## Type II secretion system (T2SS), protein M (BT_3981), Bacteroides thetaiotaomicron

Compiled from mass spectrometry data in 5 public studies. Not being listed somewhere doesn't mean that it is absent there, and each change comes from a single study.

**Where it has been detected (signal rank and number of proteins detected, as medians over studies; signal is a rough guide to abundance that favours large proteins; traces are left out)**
- cultured cells | rank 170 of 1900 (4 studies, 100 to 570)
- cultured cells (Bacteroides thetaiotaomicron with Agathobacter rectalis) | rank 280 of 2000 (1 study)

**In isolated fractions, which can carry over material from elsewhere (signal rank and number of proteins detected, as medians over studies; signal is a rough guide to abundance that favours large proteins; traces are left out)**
- cultured cells, membranes | rank 15 of 3200 (1 study)

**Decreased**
- egg-white protein vs glucose as sole carbon source [Bacteroides thetaiotaomicron VPI-5482 cultures in minimal medium]: 1.5x (n=3)
- BT1221 (G6PDH) deletion vs wild type [whole cells of Bacteroides thetaiotaomicron VPI-5482]: 1.5x (n=6)